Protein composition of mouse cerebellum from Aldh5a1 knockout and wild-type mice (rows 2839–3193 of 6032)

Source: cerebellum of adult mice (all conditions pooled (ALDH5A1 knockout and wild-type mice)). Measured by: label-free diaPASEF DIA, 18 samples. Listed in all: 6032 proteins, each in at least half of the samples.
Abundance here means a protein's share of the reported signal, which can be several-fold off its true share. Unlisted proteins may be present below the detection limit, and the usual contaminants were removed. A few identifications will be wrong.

Eps15l1 (Epidermal growth factor receptor substrate 15-like 1): 45 ppm; Shisa4 (Protein shisa-4): 45 ppm, found in 16 of 18; Agfg2 (Arf-GAP domain and FG repeat-containing protein 2): 45 ppm; Nacc1 (Nucleus accumbens-associated protein 1): 45 ppm; Fgg (Fibrinogen gamma chain): 45 ppm; Arfip1 (Arfaptin-1): 45 ppm; Exoc1 (Exocyst complex component 1): 45 ppm; Ctnnbl1 (Beta-catenin-like protein 1): 45 ppm; Habp4 (Intracellular hyaluronan-binding protein 4): 45 ppm; Mcee (Methylmalonyl-CoA epimerase, mitochondrial): 45 ppm; Cerk (Ceramide kinase): 45 ppm; Plekhd1 (Pleckstrin homology domain-containing family D member 1): 45 ppm; Wasf1 (Actin-binding protein WASF1): 45 ppm; Zc3h7b (Zinc finger CCCH type containing 7B): 45 ppm, found in 17 of 18; Bacc1 (BPTF-associated chromatin complex component 1): 45 ppm, found in 17 of 18; Slc6a5 (Transporter): 45 ppm; Lrrc40 (Leucine-rich repeat-containing protein 40): 45 ppm; Rab33b (Ras-related protein Rab-33B): 45 ppm; Pmm1 (Phosphomannomutase 1): 45 ppm; Cad (Multifunctional protein CAD): 45 ppm; Cmc1 (COX assembly mitochondrial protein homolog): 45 ppm; Srp14 (Signal recognition particle 14 kDa protein): 45 ppm; Nt5c1a (Cytosolic 5'-nucleotidase 1A): 45 ppm; Smug1 (Single-strand selective monofunctional uracil DNA glycosylase): 45 ppm, found in 14 of 18; Gstk1 (Glutathione S-transferase kappa 1): 45 ppm; Osbp (Oxysterol-binding protein 1): 45 ppm; Mrps10 (Small ribosomal subunit protein uS10m): 45 ppm; Ilvbl (2-hydroxyacyl-CoA lyase 2): 45 ppm; Irf3 (Interferon regulatory factor 3): 45 ppm, found in 17 of 18; Fhl1 (Four and a half LIM domains protein 1): 45 ppm.
Gosr1 (Golgi SNAP receptor complex member 1): 45 ppm, found in 17 of 18; Golm2 (Protein GOLM2): 45 ppm; Agap2 (Arf-GAP with GTPase, ANK repeat and PH domain-containing protein 2): 44 ppm; Dhodh (Dihydroorotate dehydrogenase (quinone), mitochondrial): 44 ppm; Naa10 (N-alpha-acetyltransferase 10): 44 ppm; Heatr5b (HEAT repeat-containing protein 5B): 44 ppm; Ppig (Peptidyl-prolyl cis-trans isomerase G): 44 ppm, found in 17 of 18; Actl6a (Actin-like protein 6A): 44 ppm; Snx15 (Sorting nexin-15): 44 ppm; Tpbg (Trophoblast glycoprotein): 44 ppm, found in 17 of 18; Cald1 (Caldesmon 1): 44 ppm; Vgf (Neurosecretory protein VGF): 44 ppm; Cnksr2 (Connector enhancer of kinase suppressor of ras 2): 44 ppm; Cul5 (Cullin-5): 44 ppm; Hectd3 (E3 ubiquitin-protein ligase HECTD3): 44 ppm, found in 17 of 18; Wipi2 (WD repeat domain phosphoinositide-interacting protein 2): 44 ppm; Ube2a (Ubiquitin-conjugating enzyme E2 A): 44 ppm, found in 13 of 18; Ccdc136 (Coiled-coil domain-containing protein 136): 44 ppm; Mrpl11 (Large ribosomal subunit protein uL11m): 44 ppm; Meaf6 (Chromatin modification-related protein MEAF6): 44 ppm, found in 17 of 18; Wdr4 (tRNA (guanine-N(7)-)-methyltransferase non-catalytic subunit WDR4): 44 ppm, found in 11 of 18; Mboat2 (Membrane-bound glycerophospholipid O-acyltransferase 2): 44 ppm, found in 17 of 18; Slc24a2 (Sodium/potassium/calcium exchanger 2): 44 ppm; Exoc3 (Exocyst complex component 3): 44 ppm; Abcf2 (ATP-binding cassette sub-family F member 2): 44 ppm; Trappc2b (Trafficking protein particle complex 2B): 44 ppm, found in 15 of 18; Ipo9 (Importin-9): 44 ppm; Actg1 (Actin, gamma, cytoplasmic 1): 44 ppm, found in 14 of 18; Camk2n1 (Calcium/calmodulin-dependent protein kinase II inhibitor 1): 44 ppm, found in 17 of 18; Thoc6 (THO complex subunit 6 homolog): 44 ppm.
Ttc1 (Tetratricopeptide repeat protein 1): 44 ppm; Rab3gap1 (Rab3 GTPase-activating protein catalytic subunit): 44 ppm; Pdlim3 (PDZ and LIM domain protein 3): 44 ppm, found in 17 of 18; Ccdc22 (Coiled-coil domain-containing protein 22): 44 ppm; Phactr2 (Phosphatase and actin regulator): 44 ppm; Fbxo3 (F-box only protein 3): 44 ppm; Snx30 (Sorting nexin-30): 44 ppm; Pelp1 (Proline-, glutamic acid- and leucine-rich protein 1): 44 ppm; Wbp11 (WW domain-binding protein 11): 44 ppm; Wdr47 (WD repeat-containing protein 47): 44 ppm; Denr (Density-regulated protein): 44 ppm; Btbd8 (BTB/POZ domain-containing protein 8): 44 ppm; Pcbd2 (4a-hydroxytetrahydrobiopterin dehydratase): 44 ppm; Srrm1 (Serine/arginine repetitive matrix protein 1): 44 ppm; Necab2 (N-terminal EF-hand calcium-binding protein 2): 44 ppm; Nt5c3a (Cytosolic 5'-nucleotidase 3A): 44 ppm; Mmut (Methylmalonyl-CoA mutase, mitochondrial): 44 ppm; Armc6 (Armadillo repeat-containing protein 6): 44 ppm; Sypl1 (Synaptophysin-like protein 1): 44 ppm; Purg (Purine-rich element-binding protein gamma): 44 ppm; Atp9b (Probable phospholipid-transporting ATPase IIB): 44 ppm; Ddx3y (ATP-dependent RNA helicase DDX3Y): 43 ppm, found in 13 of 18; Pla2g7 (Platelet-activating factor acetylhydrolase): 43 ppm, found in 16 of 18; Tmem266 (Transmembrane protein 266): 43 ppm, found in 17 of 18; Cpm (Carboxypeptidase M): 43 ppm; Fam210b (Protein FAM210B, mitochondrial): 43 ppm, found in 17 of 18; Adgrl2 (Adhesion G protein-coupled receptor L2): 43 ppm, found in 13 of 18; Tex264 (Testis-expressed protein 264 homolog): 43 ppm; Rad21 (Double-strand-break repair protein rad21 homolog): 43 ppm; Ngef (Ephexin-1): 43 ppm, found in 17 of 18.
Dtymk (Thymidylate kinase): 43 ppm; Cpsf2 (Cleavage and polyadenylation specificity factor subunit 2): 43 ppm; Ptprm (Receptor-type tyrosine-protein phosphatase mu): 43 ppm; Strn (Striatin): 43 ppm; Ncam2 (Neural cell adhesion molecule 2): 43 ppm; Fip1l1 (Pre-mRNA 3'-end-processing factor FIP1): 43 ppm; Ncbp1 (Nuclear cap-binding protein subunit 1): 43 ppm; Chkb (Choline/ethanolamine kinase): 43 ppm; Nadk2 (NAD kinase 2, mitochondrial): 43 ppm; Wdr48 (WD repeat-containing protein 48): 43 ppm; Leo1 (RNA polymerase-associated protein LEO1): 43 ppm; Nudt5 (ADP-sugar pyrophosphatase): 43 ppm; Tmem9b (Transmembrane protein 9B): 43 ppm; Prune2 (Protein prune homolog 2): 43 ppm, found in 17 of 18; Gucy1b1 (Guanylate cyclase soluble subunit beta-1): 43 ppm; Kif3c (Kinesin-like protein KIF3C): 43 ppm; Hip1r (Huntingtin-interacting protein 1-related protein): 43 ppm; Ndufaf2 (NADH dehydrogenase [ubiquinone] 1 alpha subcomplex assembly factor 2): 43 ppm; Rlbp1 (Retinaldehyde-binding protein 1): 43 ppm; Dis3l2 (DIS3-like exonuclease 2): 43 ppm; Hexim1 (Protein HEXIM1): 43 ppm, found in 15 of 18; Lamp2 (Lysosome-associated membrane glycoprotein 2): 43 ppm, found in 16 of 18; Arrb1 (Beta-arrestin-1): 43 ppm; Pdap1 (28 kDa heat- and acid-stable phosphoprotein): 43 ppm; Pdcd4 (Programmed cell death protein 4): 43 ppm, found in 14 of 18; Acsl1 (Long-chain-fatty-acid--CoA ligase 1): 43 ppm; Tprg1l (Tumor protein p63-regulated gene 1-like protein): 43 ppm; Mrps5 (Small ribosomal subunit protein uS5m): 43 ppm; E9PYB0: 43 ppm; Eef1akmt2 (EEF1A lysine methyltransferase 2): 43 ppm, found in 16 of 18.
Crym (Ketimine reductase mu-crystallin): 43 ppm, found in 15 of 18; Nf1 (Neurofibromin): 43 ppm; Rragc (Ras-related GTP-binding protein C): 43 ppm; Eif2b4 (Translation initiation factor eIF2B subunit delta): 43 ppm; Celf1 (CUGBP Elav-like family member 1): 43 ppm; Ggct (Gamma-glutamylcyclotransferase): 43 ppm; D430041D05Rik (RIKEN cDNA D430041D05 gene): 43 ppm; Acot9 (Acyl-coenzyme A thioesterase 9, mitochondrial): 43 ppm; Irf2bp1 (Interferon regulatory factor 2-binding protein 1): 43 ppm; Kif3a (Kinesin-like protein): 43 ppm; Tnpo3 (Transportin-3): 43 ppm; Scrg1 (Scrapie-responsive protein 1): 43 ppm; Fbll1 (RNA 2'-O-methyltransferase FBLL1): 43 ppm; Cacna1g (Voltage-dependent T-type calcium channel subunit alpha): 43 ppm; Vps52 (Vacuolar protein sorting-associated protein 52 homolog): 43 ppm; Oxld1 (Oxidoreductase-like domain-containing protein 1): 43 ppm, found in 16 of 18; Man2c1 (Alpha-mannosidase 2C1): 43 ppm; Selenot (Thioredoxin reductase-like selenoprotein T): 43 ppm, found in 16 of 18; Coa7 (Cytochrome c oxidase assembly factor 7): 43 ppm, found in 17 of 18; Pten (Phosphatidylinositol 3,4,5-trisphosphate 3-phosphatase and dual-specificity protein phosphatase PTEN): 43 ppm; Lgmn (Legumain): 43 ppm; Clvs1 (Clavesin-1): 43 ppm; Ate1 (Arginyl-tRNA--protein transferase 1): 43 ppm; Lyrm4 (LYR motif-containing protein 4): 42 ppm; Nlgn1 (Neuroligin-1): 42 ppm; Tbcc (Tubulin-specific chaperone C): 42 ppm; Ube4b (Ubiquitin conjugation factor E4 B): 42 ppm; Gnpda1 (Glucosamine-6-phosphate deaminase 1): 42 ppm; Npl (N-acetylneuraminate lyase): 42 ppm; Sco2 (Protein SCO2 homolog, mitochondrial): 42 ppm.
Gmpr (GMP reductase 1): 42 ppm; Acbd3 (Golgi resident protein GCP60): 42 ppm; Naa20 (N-alpha-acetyltransferase 20): 42 ppm; Cdc42ep1 (CDC42 effector protein 1): 42 ppm; Trappc10 (Trafficking protein particle complex subunit 10): 42 ppm; Naa25 (N-alpha-acetyltransferase 25, NatB auxiliary subunit): 42 ppm; Rab24 (Ras-related protein Rab-24): 42 ppm; Zdhhc17 (Palmitoyltransferase ZDHHC17): 42 ppm; Dcakd (Dephospho-CoA kinase domain-containing protein): 42 ppm; Eif4g2 (Eukaryotic translation initiation factor 4 gamma 2): 42 ppm; Mycbp (c-Myc-binding protein): 42 ppm; Il16 (Pro-interleukin-16): 42 ppm, found in 16 of 18; AW551984 (von Willebrand factor A domain-containing protein 5A): 42 ppm; Irf2bpl (Probable E3 ubiquitin-protein ligase IRF2BPL): 42 ppm; Trappc13 (Trafficking protein particle complex subunit 13): 42 ppm, found in 17 of 18; Get4 (Golgi to ER traffic protein 4 homolog): 42 ppm; Coro2b (Coronin-2B): 42 ppm; Mtres1 (Mitochondrial transcription rescue factor 1): 42 ppm; Homer1 (Homer protein homolog 1): 42 ppm; Enah (Protein enabled homolog): 42 ppm; Ythdf3 (YTH domain-containing family protein 3): 42 ppm; Pacs2 (Phosphofurin acidic cluster sorting protein 2): 42 ppm; Slc30a1 (Proton-coupled zinc antiporter SLC30A1): 42 ppm; Commd5 (COMM domain-containing protein 5): 42 ppm; Bud31 (Protein BUD31 homolog): 42 ppm, found in 17 of 18; Ppfia4 (Liprin-alpha 4): 42 ppm; Slc39a10 (Zinc transporter ZIP10): 42 ppm; Eipr1 (EARP and GARP complex-interacting protein 1): 42 ppm; Kdsr (3-ketodihydrosphingosine reductase): 42 ppm; Flywch1 (FLYWCH-type zinc finger-containing protein 1): 42 ppm.
Cryzl2 (Quinone oxidoreductase-like protein 2): 42 ppm; Enpp2 (Autotaxin): 42 ppm; Zfand1 (AN1-type zinc finger protein 1): 42 ppm; Sult1a1 (Sulfotransferase 1A1): 42 ppm, found in 14 of 18; Atg9a (Autophagy-related protein 9A): 42 ppm; Uap1l1 (UDP-N-acetylhexosamine pyrophosphorylase-like protein 1): 42 ppm; Magi2 (Membrane-associated guanylate kinase, WW and PDZ domain-containing protein 2): 42 ppm; Cep170b (Centrosomal protein of 170 kDa protein B): 42 ppm; Mtdh (Protein LYRIC): 42 ppm; Spag7 (Sperm-associated antigen 7): 42 ppm; Atad2b (ATPase family, AAA domain containing 2B): 42 ppm, found in 13 of 18; Gmds (GDP-mannose 4,6 dehydratase): 42 ppm; Mlst8 (Target of rapamycin complex subunit LST8): 42 ppm; Pbdc1 (Protein PBDC1): 42 ppm; Fen1 (Flap endonuclease 1): 42 ppm, found in 16 of 18; Umps (Uridine 5'-monophosphate synthase): 42 ppm; Igsf9b (Protein turtle homolog B): 42 ppm; Wipf2 (WAS/WASL-interacting protein family member 2): 42 ppm; Aacs (Acetoacetyl-CoA synthetase): 41 ppm; Pacsin2 (Protein kinase C and casein kinase substrate in neurons protein 2): 41 ppm; Yif1b (Protein YIF1B): 41 ppm; Eea1 (Early endosome antigen 1): 41 ppm; Ghitm (Growth hormone-inducible transmembrane protein): 41 ppm, found in 13 of 18; Pitpnb (Phosphatidylinositol transfer protein beta isoform): 41 ppm; Isca1 (Iron-sulfur cluster assembly 1 homolog, mitochondrial): 41 ppm; Ash2l (Set1/Ash2 histone methyltransferase complex subunit ASH2): 41 ppm; Akt1 (RAC-alpha serine/threonine-protein kinase): 41 ppm; Arfgef3 (Brefeldin A-inhibited guanine nucleotide-exchange protein 3): 41 ppm; Cnbp (CCHC-type zinc finger nucleic acid binding protein): 41 ppm; Elavl2 (ELAV-like protein): 41 ppm.
Ndufb1 (NADH dehydrogenase [ubiquinone] 1 beta subcomplex subunit 1): 41 ppm; Nup205 (Nucleoporin 205): 41 ppm; Dnajb6 (DnaJ homolog subfamily B member 6): 41 ppm, found in 17 of 18; Phkg1 (Phosphorylase b kinase gamma catalytic chain, skeletal muscle/heart isoform): 41 ppm, found in 17 of 18; Pigo (GPI ethanolamine phosphate transferase 3, catalytic subunit): 41 ppm, found in 14 of 18; Dnajb4 (DnaJ homolog subfamily B member 4): 41 ppm; Ahnak (AHNAK nucleoprotein): 41 ppm; Ighg2b (Immunoglobulin heavy constant gamma 2B): 41 ppm, found in 17 of 18; Atxn2 (Ataxin-2): 41 ppm; Dap3 (Small ribosomal subunit protein mS29): 41 ppm; Alpl (Alkaline phosphatase, tissue-nonspecific isozyme): 41 ppm; Birc6 (Dual E2 ubiquitin-conjugating enzyme/E3 ubiquitin-protein ligase BIRC6): 41 ppm; Spryd7 (SPRY domain-containing protein 7): 41 ppm; Fhit (Bis(5'-adenosyl)-triphosphatase): 41 ppm, found in 17 of 18; Chmp2a (Charged multivesicular body protein 2a): 41 ppm; Nudt16l1 (Tudor-interacting repair regulator protein): 41 ppm; Cpne1 (Copine-1): 41 ppm; Mal2 (Protein MAL2): 41 ppm, found in 15 of 18; Apoh (Beta-2-glycoprotein 1): 41 ppm, found in 17 of 18; Osbpl6 (Oxysterol-binding protein): 41 ppm; Ankrd13d (Ankyrin repeat domain-containing protein 13D): 41 ppm; Rbm42 (RNA-binding protein 42): 41 ppm; Rbm17 (Splicing factor 45): 41 ppm; Slc22a23 (Solute carrier family 22 member 23): 41 ppm; Marchf5 (E3 ubiquitin-protein ligase MARCHF5): 41 ppm; Sh3bgrl2 (SH3 domain-binding glutamic acid-rich-like protein 2): 41 ppm; Adgrl3 (Adhesion G protein-coupled receptor L3): 41 ppm; Commd8 (COMM domain-containing protein 8): 41 ppm, found in 17 of 18; Kcnc2 (Voltage-gated potassium channel KCNC2): 41 ppm, found in 17 of 18; C1qtnf4 (Complement C1q tumor necrosis factor-related protein 4): 41 ppm.
Fdxr (NADPH:adrenodoxin oxidoreductase, mitochondrial): 41 ppm; Lzic (Protein LZIC): 41 ppm; Psd2 (PH and SEC7 domain-containing protein 2): 41 ppm; Spire1 (Protein spire homolog 1): 41 ppm, found in 17 of 18; Ermp1 (Endoplasmic reticulum metallopeptidase 1): 41 ppm; Creg1 (Protein CREG1): 41 ppm, found in 10 of 18; Msra (Mitochondrial peptide methionine sulfoxide reductase): 41 ppm; Abcb7 (Iron-sulfur clusters transporter ABCB7, mitochondrial): 41 ppm; Rps6kb1 (Ribosomal protein S6 kinase beta-1): 41 ppm; Camk2n2 (Calcium/calmodulin-dependent protein kinase II inhibitor 2): 41 ppm, found in 17 of 18; Slc20a1 (Sodium-dependent phosphate transporter 1): 41 ppm, found in 16 of 18; Vhl (von Hippel-Lindau disease tumor suppressor): 41 ppm, found in 14 of 18; Gadd45gip1 (Large ribosomal subunit protein mL64): 40 ppm; Clip3 (CAP-Gly domain-containing linker protein 3): 40 ppm; Cars1 (Cysteine--tRNA ligase, cytoplasmic): 40 ppm; Psme3ip1 (PSME3-interacting protein): 40 ppm, found in 16 of 18; Atp13a1 (Endoplasmic reticulum transmembrane helix translocase): 40 ppm; Manf (Mesencephalic astrocyte-derived neurotrophic factor): 40 ppm; Ctsz (Cathepsin Z): 40 ppm; Mmgt1 (ER membrane protein complex subunit 5): 40 ppm; Dctn4 (Dynactin subunit 4): 40 ppm; Tsr2 (Pre-rRNA-processing protein TSR2 homolog): 40 ppm; Rabggta (Geranylgeranyl transferase type-2 subunit alpha): 40 ppm; Irgq (Immunity-related GTPase family Q protein): 40 ppm, found in 17 of 18; Rnf20 (E3 ubiquitin-protein ligase BRE1A): 40 ppm; Ccnk (Cyclin-K): 40 ppm, found in 16 of 18; Kcnj10 (ATP-sensitive inward rectifier potassium channel 10): 40 ppm; Prkar2a (cAMP-dependent protein kinase type II-alpha regulatory subunit): 40 ppm; Pfkfb2 (6-phosphofructo-2-kinase/fructose-2,6-bisphosphatase 2): 40 ppm, found in 17 of 18; Ccdc9 (Coiled-coil domain-containing protein 9): 40 ppm.
Abhd5 (1-acylglycerol-3-phosphate O-acyltransferase ABHD5): 40 ppm, found in 12 of 18; Ints3 (Integrator complex subunit 3): 40 ppm; Zpr1 (Zinc finger protein ZPR1): 40 ppm, found in 17 of 18; Vamp4 (Vesicle-associated membrane protein 4): 40 ppm; Asap1 (Arf-GAP with SH3 domain, ANK repeat and PH domain-containing protein 1): 40 ppm; Wdr54 (WD repeat-containing protein 54): 40 ppm; Larp4 (La-related protein 4): 40 ppm; Slc30a9 (Proton-coupled zinc antiporter SLC30A9, mitochondrial): 40 ppm; Gprc5b (G-protein coupled receptor family C group 5 member B): 40 ppm; Wdr82 (WD repeat-containing protein 82): 40 ppm; Slc39a12 (Zinc transporter ZIP12): 40 ppm; Plxna1 (Plexin-A1): 40 ppm; Usp39 (Ubiquitin carboxyl-terminal hydrolase 39): 40 ppm; Hcn2 (Potassium/sodium hyperpolarization-activated cyclic nucleotide-gated channel 2): 40 ppm; Ccz1 (Vacuolar fusion protein CCZ1 homolog): 40 ppm; Fyn (Tyrosine-protein kinase Fyn): 40 ppm; Nup62 (Nuclear pore glycoprotein p62): 40 ppm; Dip2a (Disco interacting protein 2 homolog A): 40 ppm; Iqsec3 (IQ motif and SEC7 domain-containing protein 3): 40 ppm; Dctn5 (Dynactin subunit 5): 40 ppm; Grid1 (Glutamate receptor ionotropic, delta-1): 40 ppm, found in 14 of 18; Slk (STE20-like serine/threonine-protein kinase): 40 ppm; Scyl1 (N-terminal kinase-like protein): 40 ppm; Abcb8 (Mitochondrial potassium channel ATP-binding subunit): 40 ppm; Lmo7 (LIM domain only 7): 40 ppm; Anks1b (Ankyrin repeat and sterile alpha motif domain-containing protein 1B): 40 ppm; Ube2g1 (Ubiquitin-conjugating enzyme E2 G1): 40 ppm; Sf3a2 (Splicing factor 3A subunit 2): 40 ppm; Rassf2 (Ras association domain-containing protein 2): 40 ppm, found in 15 of 18; Endog (Endonuclease G, mitochondrial): 40 ppm.
Coa3 (Cytochrome c oxidase assembly factor 3 homolog, mitochondrial): 40 ppm, found in 14 of 18; Xrcc6 (X-ray repair cross-complementing protein 6): 40 ppm, found in 16 of 18; Ampd3 (AMP deaminase 3): 40 ppm; Cmtm4 (CKLF-like MARVEL transmembrane domain-containing protein 4): 40 ppm; Plin3 (Perilipin-3): 40 ppm; Capn2 (Calpain-2 catalytic subunit): 40 ppm; Adam10 (Disintegrin and metalloproteinase domain-containing protein 10): 40 ppm; Cdk16 (Cyclin-dependent kinase 16): 40 ppm; Prps2 (Ribose-phosphate pyrophosphokinase 2): 40 ppm; Pym1 (Partner of Y14 and mago): 40 ppm; Rnf214 (RING finger protein 214): 39 ppm; Nme3 (Nucleoside diphosphate kinase 3): 39 ppm; Ahctf1 (Protein ELYS): 39 ppm; Skic8 (Superkiller complex protein 8): 39 ppm, found in 17 of 18; Slc4a1 (Band 3 anion transport protein): 39 ppm; Ralbp1 (RalA-binding protein 1): 39 ppm, found in 17 of 18; Samhd1 (Deoxynucleoside triphosphate triphosphohydrolase SAMHD1): 39 ppm; Dpm3 (Dolichol-phosphate mannosyltransferase subunit 3): 39 ppm; Tiam1 (T cell lymphoma invasion and metastasis 1): 39 ppm; Inppl1 (Phosphatidylinositol 3,4,5-trisphosphate 5-phosphatase 2): 39 ppm; R3hdm2 (R3H domain-containing protein 2): 39 ppm, found in 17 of 18; Ttc9b (Tetratricopeptide repeat protein 9B): 39 ppm; Hspa14 (Heat shock 70 kDa protein 14): 39 ppm, found in 16 of 18; Csnk2a2 (Casein kinase II subunit alpha'): 39 ppm; Ube2q1 (Ubiquitin-conjugating enzyme E2 Q1): 39 ppm; Rrm1 (Ribonucleoside-diphosphate reductase large subunit): 39 ppm, found in 15 of 18; Rras (Ras-related protein R-Ras): 39 ppm; Chd3 (Chromodomain helicase DNA binding protein 3): 39 ppm; Stag2 (Cohesin subunit SA-2): 39 ppm, found in 16 of 18; Exosc6 (Exosome complex component MTR3): 39 ppm.
Rnf2 (E3 ubiquitin-protein ligase RING2): 39 ppm; Nfic (Nuclear factor 1 C-type): 39 ppm; Nt5c2 (Cytosolic purine 5'-nucleotidase): 39 ppm; Ubl3 (Ubiquitin-like protein 3): 39 ppm; Cyp2j9 (unspecific monooxygenase): 39 ppm, found in 16 of 18; Scyl2 (SCY1-like protein 2): 39 ppm; Slc25a25 (Mitochondrial adenyl nucleotide antiporter SLC25A25): 39 ppm; Shf (Src homology 2 domain containing F): 39 ppm; Casq2 (Calsequestrin-2): 39 ppm, found in 15 of 18; Cybc1 (Cytochrome b-245 chaperone 1): 39 ppm; Eml2 (Echinoderm microtubule-associated protein-like 2): 39 ppm; Foxk2 (Forkhead box protein K2): 39 ppm, found in 17 of 18; Lmf1 (Lipase maturation factor 1): 39 ppm; Arhgap5 (Rho GTPase-activating protein 5): 39 ppm; Dpf3 (Zinc finger protein DPF3): 39 ppm; Ccdc6 (Coiled-coil domain-containing protein 6): 39 ppm; Pacsin3 (Protein kinase C and casein kinase II substrate protein 3): 39 ppm; Lclat1 (Lysocardiolipin acyltransferase 1): 39 ppm; Dlgap1 (Disks large-associated protein 1): 39 ppm; Hcn1 (Potassium/sodium hyperpolarization-activated cyclic nucleotide-gated channel 1): 39 ppm; Aarsd1 (Alanyl-tRNA editing protein Aarsd1): 39 ppm; Comtd1 (Catechol O-methyltransferase domain-containing protein 1): 39 ppm; Sirt5 (NAD-dependent protein deacylase sirtuin-5, mitochondrial): 39 ppm; Cwf19l1 (CWF19-like protein 1): 39 ppm; Tprn (Taperin): 39 ppm, found in 16 of 18.